## LOC_Os03g14990, Chorismate synthase in Oryza sativa

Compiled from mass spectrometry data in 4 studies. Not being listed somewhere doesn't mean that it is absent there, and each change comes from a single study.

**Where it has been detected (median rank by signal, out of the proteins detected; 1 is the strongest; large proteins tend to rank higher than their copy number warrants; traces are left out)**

leaf (Oryza sativa with Magnaporthe oryzae): #320 of 2300 (1 study)
seedling: #630 of 4200 (1 study)
leaf: #800 of 4500 (2 studies, 780 to 830)
shoot (Oryza sativa with Rhizoctonia solani): #910 of 4300 (1 study)
shoot: #920 of 4300 (1 study)